== Eicosanoids and related oxylipins in tumour-adjacent colon of control-fed Pirc rats ==

Male F344 Pirc rats carry an Apc mutation and develop colon tumours much like patients with familial adenomatous polyposis. These animals ate the control AIN-93G diet for 20 weeks. Oxidised fatty acid mediators, made by cyclooxygenases, lipoxygenases and cytochrome P450 enzymes, were measured by targeted LC-MS/MS in full-thickness normal colon taken next to tumours.

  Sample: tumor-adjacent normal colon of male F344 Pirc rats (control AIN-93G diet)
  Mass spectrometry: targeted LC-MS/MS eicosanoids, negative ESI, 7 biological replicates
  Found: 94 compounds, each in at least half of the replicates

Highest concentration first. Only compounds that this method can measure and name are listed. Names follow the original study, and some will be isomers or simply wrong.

1. 11-HETE
2. 13-HODE
3. PGD2
4. 15-HETE
5. PGE2
6. 12-HHTrE
7. 12-HETE
8. 5-HETE
9. Prostaglandin A2
10. 13-OxoODE
11. PGJ2
12. 9-OxoODE
13. 8-HETE
14. 13,14-Dihydro-15-keto PGD2
15. 13,14-Dihydro-15-keto PGE2
16. 13-HDoHE
17. PGF2a
18. 9-HETE
19. 11-HEPE
20. PGE1
21. 11(R)-HEDE
22. 15-keto PGF2alpha
23. TXB2: seen in 4 of 7
24. 13-HOTrE
25. 14-HDoHE
26. 20-HDoHE
27. 15-keto PGE2
28. 16-HDoHE
29. Protectin D1 n-3 DPA: seen in 6 of 7
30. 8-HETrE
31. 12-HEPE
32. 15(S)-HEPE
33. 14,15-DiHETrE
34. 9-HOTrE
35. 9(10)-EpOME
36. 18-HEPE
37. 4-HDoHE
38. 15-OxoETE
39. 17-HDoHE
40. 10-HDoHE
41. 5-HEPE
42. 9,10-DiHOME
43. Bicyclo-PGE2
44. 11,12-DiHETrE
45. 12(13)-EpOME
46. 15(S)-HEDE
47. 12,13-DiHOME
48. PGD3
49. 13,14-Dihydro-15-keto PGF2alpha
50. 11(12)-EpETrE: seen in 6 of 7
51. 11-HDoHE: seen in 5 of 7
52. 8-HDoHE
53. 15-Deoxy-delta12,14-prostaglandin J2
54. 5(6)-EpETrE
55. Bicyclo PGE1
56. 13(S)-HOTrE(g): seen in 4 of 7
57. 14(15)-EpETrE: seen in 6 of 7
58. 8-HEPE
59. 9-OxoOTrE
60. 6,15-diketo PGF1alpha: seen in 6 of 7
61. 7-HDoHE
62. 14(15)-EpETE: seen in 6 of 7
63. PGE3: seen in 6 of 7
64. tetranor-12-HETE
65. LTB4: seen in 6 of 7
66. 11-dehydro TXB2
67. 5(S),15(S)-DiHEPE
68. PGF1a
69. 11-dehydro TXB3
70. 9-HEPE: seen in 4 of 7
71. 13,14-Dihydro-15-keto PGE1
72. 5(S),12(S)-DiHETE
73. 8,9-DiHETrE
74. 10(11)-EpDPE
75. 5-HETrE
76. 19(20)-EpDPE
77. 5,6-DiHETrE
78. LXA4: seen in 5 of 7
79. 15-OxoEDE: seen in 4 of 7
80. 19,20-DiHDPA
81. 8(S),15(S)-DiHETE: seen in 4 of 7
82. 15-keto PGE1: seen in 6 of 7
83. 15-oxo-Lipoxin A4: seen in 6 of 7
84. 16(17)-EpDPE: seen in 6 of 7
85. 13,14-Dihydro PGE1: seen in 5 of 7
86. 13(14)-EpDPE: seen in 4 of 7
87. 5(S),15(S)-DiHETE: seen in 5 of 7
88. iPF-VI: seen in 4 of 7
89. 5,6-DiHETE: seen in 5 of 7
90. 7(8)-EpDPE: seen in 6 of 7
91. Resolvin D6: seen in 4 of 7
92. 17(18)-EpETE: seen in 4 of 7
93. 15-epi-Lipoxin A4: seen in 5 of 7
94. tetranor-PGEM: seen in 5 of 7

The most abundant species are arachidonic acid products, led by 11-HETE, together with 13-HODE from linoleic acid, the main fatty acid of the soybean oil in this diet. The prostaglandins PGD2 and PGE2 are also prominent. Full-thickness tissue contains blood, so platelet products such as 12-HHTrE, 12-HETE and TXB2 may partly come from blood.